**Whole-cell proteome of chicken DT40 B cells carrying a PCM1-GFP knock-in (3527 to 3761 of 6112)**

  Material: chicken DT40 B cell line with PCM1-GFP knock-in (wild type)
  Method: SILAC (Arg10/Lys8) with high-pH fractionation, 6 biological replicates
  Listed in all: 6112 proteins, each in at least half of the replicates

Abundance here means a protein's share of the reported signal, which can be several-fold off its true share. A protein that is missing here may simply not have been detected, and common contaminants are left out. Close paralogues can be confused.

gene_or_accession,protein,share (ppm)
LOC101748037,Diacylglycerol kinase,13
MED22,Mediator of RNA polymerase II transcription subunit 22,13
VPS41,"Isoform of A0A1D5PZF2, Uncharacterized protein",13
A0A1D5PN11,"Isoform of A0A1D5P618, Uncharacterized protein",13
BCS1L,Uncharacterized protein,13
IREB2,Iron-responsive element-binding protein 2,13
SMG7,"Isoform of F1NG37, Uncharacterized protein",13
PHF14,"Isoform of A0A1D5P3P0, Uncharacterized protein",13
USP40,Uncharacterized protein,13
F1NN99,Uncharacterized protein,13
A0A1D5PCA0,Uncharacterized protein,13
PAPD5,Terminal nucleotidyltransferase 4B,13
METTL15,"Isoform of F1NEP7, Uncharacterized protein",13
RABIF,Uncharacterized protein,13
STK38L,"Isoform of A0A1D5PD57, Uncharacterized protein",13
ERCC3,General transcription and DNA repair factor IIH helicase/translocase subunit XPB,13
TBC1D10A,Uncharacterized protein,13
A0A1D5PG82,Uncharacterized protein,13
RINT1,Uncharacterized protein,13
SDAD1,Uncharacterized protein,13
F1NCB2,Sodium/hydrogen exchanger,13
PLCL2,Phosphoinositide phospholipase C,13
BRPF1,Uncharacterized protein,13
SHOC2,Leucine-rich repeat protein SHOC-2,13
GLT8D1,Uncharacterized protein,13
IBA57,Uncharacterized protein,13
TAF7,Uncharacterized protein,13
PIP5K1A,Uncharacterized protein,13
MTO1,Uncharacterized protein,13
CCDC93,Coiled-coil domain-containing protein 93,13
ATG13,Autophagy-related protein 13,13
USP36,Uncharacterized protein,13
APOA1BP,NAD(P)H-hydrate epimerase,13
RBMS2,"Isoform of A0A1D5P9X8, Uncharacterized protein",13
GOLGA7,Golgin subfamily A member 7,13
APTX,Aprataxin,13
BDH2,Uncharacterized protein,13
TOX3,Uncharacterized protein,13
C4BPA,Uncharacterized protein,13
ATG4B,Cysteine protease ATG4B,13
THAP12,Uncharacterized protein,13
CASP8AP2,Uncharacterized protein,13
A0A1L1RM87,"Isoform of F1P4D7, Uncharacterized protein",13
STAG1,"Isoform of A0A1D5NZ60, Uncharacterized protein",13
HSCB,Uncharacterized protein,13
CNN2,"Isoform of Q5ZKU6, Calponin",13
LOC421792,Uncharacterized protein,13
FCHSD1,Uncharacterized protein,13
KIFAP3,Uncharacterized protein,13
ALG5,Uncharacterized protein,13
NPAT,Uncharacterized protein,13
INO80B,Uncharacterized protein,13
SFXN3,Sideroflexin,13
FAM188A,Uncharacterized protein,13
ERLIN1,"Isoform of A0A1D5PNQ9, Uncharacterized protein",13
PSMG1,Proteasome assembly chaperone 1,13
MAN2B2,Alpha-mannosidase,13
PHF2,Uncharacterized protein,13
A0A1D5PQW2,Phosphomannomutase,13
NT5DC3,Uncharacterized protein,13
KNOP1,Uncharacterized protein,12
MITD1,Uncharacterized protein,12
SLC7A6,Uncharacterized protein,12
SYNJ2BP,Uncharacterized protein,12
AIFM2,Uncharacterized protein,12
SEPSECS,O-phosphoseryl-tRNA(Sec) selenium transferase,12
A0A1L1RX41,Uncharacterized protein,12
MFN1,"Isoform of A0A1D5PER5, Uncharacterized protein",12
CARNMT1,Carnosine N-methyltransferase,12
ZNF148,Uncharacterized protein,12
GGA2,Uncharacterized protein,12
RALBP1,Uncharacterized protein,12
DSCC1,Uncharacterized protein,12
CETN2,Uncharacterized protein,12
MAPK9,Mitogen-activated protein kinase 9,12
A0A1D5NZI5,Uncharacterized protein,12
ZC3H7A,Uncharacterized protein,12
BCL2L13,Uncharacterized protein,12
MTMR14,Uncharacterized protein,12
TSPO,Uncharacterized protein,12
CDK19,Uncharacterized protein,12
ITPRIP,Uncharacterized protein,12
ENSA,Alpha-endosulfine,12
RNGTT,"Isoform of A0A1D5NU93, mRNA-capping enzyme",12
MGST3,Uncharacterized protein,12
BRD3,Uncharacterized protein,12
GLE1,Uncharacterized protein,12
CAPN7,Uncharacterized protein,12
MT-ND4,NADH-ubiquinone oxidoreductase chain 4,12
PDK1,Uncharacterized protein,12
MED27,Uncharacterized protein,12
RAB4B,Uncharacterized protein,12
AAR2,Uncharacterized protein,12
GFM2,"Ribosome-releasing factor 2, mitochondrial",12
CHCHD1,Uncharacterized protein,12
DNAJC21,Uncharacterized protein,12
JMJD6,Bifunctional arginine demethylase and lysyl-hydroxylase JMJD6,12
BTD,Uncharacterized protein,12
CNOT4,Uncharacterized protein,12
PIGK,Uncharacterized protein,12
LOC121111906,General transcription factor IIIC subunit 4,12
MRPL32,Uncharacterized protein,12
CEP164,Uncharacterized protein,12
SUV39H2,Histone-lysine N-methyltransferase SUV39H2,12
DNAJC1,Uncharacterized protein,12
HERPUD2,Uncharacterized protein,12
VAV3,GDP/GTP exchange factor VAV3,12
GOLGA1,Uncharacterized protein,12
NOTCH2,Uncharacterized protein,12
BRIX1,Uncharacterized protein,12
ANKRD28,Uncharacterized protein,12
FAM91A1,Uncharacterized protein,12
LOC107056450,Ergosterol biosynthesis 28 homolog,12
TAF3,Transcription initiation factor TFIID subunit 3,12
CHAMP1,Uncharacterized protein,12
A0A1D5P5A6,"Isoform of A0A1D5PXX5, Uncharacterized protein",12
MTFR1L,"Isoform of A0A1L1RY58, Uncharacterized protein",12
A0A1D5PLT1,Uncharacterized protein,12
IFT172,Uncharacterized protein,12
E1BVH9,Uncharacterized protein,12
ELF1,Uncharacterized protein,12
Dsn1/Q9H410,Dsn1 protein,12
EI24,Uncharacterized protein,12
FPGS,Folylpolyglutamate synthase,12
CEP55,Uncharacterized protein,12
TMED8,Uncharacterized protein,12
E1C1G1,"Isoform of A0A1L1RVL8, Uncharacterized protein",12
A0A1D5P9R0,Uncharacterized protein,12
PIKFYVE,"Isoform of F1NNU6, Uncharacterized protein",12
SARAF,Uncharacterized protein,12
MSRA,"Isoform of R4GJX5, Uncharacterized protein",12
PPP2R2D,Serine/threonine-protein phosphatase 2A 55 kDa regulatory subunit B delta isoform,12
ZNF280D,"Isoform of A0A1D5NX23, Uncharacterized protein",12
GBA2,Non-lysosomal glucosylceramidase,12
TOE1,Uncharacterized protein,12
ACTR8,"Isoform of A0A1L1RZR0, Uncharacterized protein",12
ASCC2,Uncharacterized protein,12
NFKBIB,"Isoform of A0A1D5NT46, Uncharacterized protein",12
TAF2,Transcription initiation factor TFIID subunit 2,12
ATG101,"Isoform of A0A1D5P5M1, Uncharacterized protein",12
TRUB1,Uncharacterized protein,12
VEZT,Uncharacterized protein,12
CHMP1B,Charged multivesicular body protein 1b,12
ANKRD40,Uncharacterized protein,12
PDXP,Uncharacterized protein,12
TRIM35,Uncharacterized protein,12
WDR92,WD repeat-containing protein 92,12
LOC100859557,Uncharacterized protein,12
A0A1L1RQP3,Glyoxylate reductase/hydroxypyruvate reductase,12
PXMP4,Peroxisomal membrane protein 4,12
TEX264,Uncharacterized protein,11
DDX55,ATP-dependent RNA helicase DDX55,11
ISCA2,Uncharacterized protein,11
TAB1,Uncharacterized protein,11
WDR59,GATOR2 complex protein WDR59,11
LOC418339,Uncharacterized protein,11
GALNT2,Polypeptide N-acetylgalactosaminyltransferase,11
A0A1D5PUT7,"Isoform of F1NQF9, Uncharacterized protein",11
C2CD2L,"Isoform of A0A1D5PK80, Uncharacterized protein",11
ATP6V1D,Uncharacterized protein,11
OSTM1,Uncharacterized protein,11
RNF2,Uncharacterized protein,11
SP3,Transcription factor Sp3,11
CLSPN,"Isoform of F1P0J7, Uncharacterized protein",11
A0A1L1RXT6,Uncharacterized protein,11
RAB3A,"Isoform of A0A1D5PIK3, Uncharacterized protein",11
F1NU76,Uncharacterized protein,11
RPUSD4,Uncharacterized protein,11
R4GJ54,Uncharacterized protein,11
WWP2,"Isoform of E1C3L4, E3 ubiquitin-protein ligase",11
A0A1D5Q019,Uncharacterized protein,11
TMLHE,"Trimethyllysine dioxygenase, mitochondrial",11
GCDH,"Glutaryl-CoA dehydrogenase, mitochondrial",11
CENPN,Centromere protein N,11
CRK,Adapter molecule crk,11
ACP2,Uncharacterized protein,11
KIAA1033,Uncharacterized protein,11
HDAC8,"Isoform of F1NFY6, Uncharacterized protein",11
MTMR9,Uncharacterized protein,11
RPS29,Uncharacterized protein,11
RANBP10,Uncharacterized protein,11
SGF29,SAGA-associated factor 29,11
TROJAN,Uncharacterized protein,11
C1H7orf55,Uncharacterized protein,11
EPG5,Uncharacterized protein,11
USP48,Ubiquitin carboxyl-terminal hydrolase 48,11
E1BU62,Uncharacterized protein,11
R4GFW4,"Isoform of R4GKC6, Uncharacterized protein",11
A0A1D5P8J4,Uncharacterized protein,11
C13H5ORF24,Uncharacterized protein,11
EBAG9,Uncharacterized protein,11
CZH9ORF64,Queuosine 5'-phosphate N-glycosylase/hydrolase,11
TRMU,Mitochondrial tRNA-specific 2-thiouridylase 1,11
CTPS2,CTP synthase 2,11
PNPLA8,Uncharacterized protein,11
MYO9B,Uncharacterized protein,11
ECE-1,Endothelin converting enzyme-1,11
GEMIN8,Uncharacterized protein,11
RAD51C,Uncharacterized protein,11
CLCC1,Uncharacterized protein,11
ARSB,Uncharacterized protein,11
DPH6,Uncharacterized protein,11
PHF20L1,"Isoform of Q5F3G6, PHD finger protein 20-like protein 1",11
A0A1D5NWE2,Uncharacterized protein,11
H9L201,Uncharacterized protein,11
NSRP1,Uncharacterized protein,11
F1NS33,Uncharacterized protein,11
MRPS18C,"Isoform of F1NCZ4, Uncharacterized protein",11
R4GHQ0,Uncharacterized protein,11
WDR74,Uncharacterized protein,11
ENY2,Transcription and mRNA export factor ENY2,11
MARK3,Non-specific serine/threonine protein kinase,11
FOXO1,"Isoform of F1P592, Uncharacterized protein",11
ZCCHC9,Uncharacterized protein,11
A0A1L1RZZ1,Uncharacterized protein,11
CECR1,adenosine deaminase,11
C1H12ORF4,Uncharacterized protein,11
OGFR,"Isoform of F1NQR1, Uncharacterized protein",11
A0A1D5P1A2,Uncharacterized protein,11
PTP4A1,Uncharacterized protein,11
ITGA3,Uncharacterized protein,11
TARBP2,Uncharacterized protein,11
MRPS14,Uncharacterized protein,11
RTF2,Replication termination factor 2,11
RDH14,Uncharacterized protein,11
RAD17,Uncharacterized protein,11
IRF2BP2,Uncharacterized protein,11
LIN54,Uncharacterized protein,11
SIRT1,Uncharacterized protein,11
A0A1D5PPF3,Uncharacterized protein,11
BRWD1,"Isoform of A0A1D5PNA2, Uncharacterized protein",11
Gga.19843,UDENN domain-containing protein,11
TAF8,Transcription initiation factor TFIID subunit 8,11
A0A1L1RQJ9,Uncharacterized protein,11
MEF2A,Myocyte-specific enhancer factor 2A,11